AOC3 – Amine oxidase, Equus caballus

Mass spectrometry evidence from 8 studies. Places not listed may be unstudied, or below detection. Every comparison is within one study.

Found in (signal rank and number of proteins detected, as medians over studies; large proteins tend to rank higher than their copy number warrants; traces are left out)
  blood plasma: #54 of 130 (1 study)
  deep digital flexor tendon: #370 of 3900 (1 study)
  superficial digital flexor tendon: #400 of 4600 (1 study)
  peritoneal fluid: #63 of 100 (1 study)
  common digital extensor tendon: #430 of 3800 (1 study)
  endometrium: #740 of 2000 (1 study)
  right atrium: #1500 of 3900 (2 studies, 900 to 2100)
  left atrium: #1400 of 3100 (3 studies, 1100 to 2300)
  right ventricle: #2100 of 4600 (1 study)
  left ventricle: #2100 of 3600 (2 studies, 1500 to 2800)

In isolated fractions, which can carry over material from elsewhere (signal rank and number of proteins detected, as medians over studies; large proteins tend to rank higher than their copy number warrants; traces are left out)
  blood plasma, depleted of abundant proteins: #60 of 930 (1 study)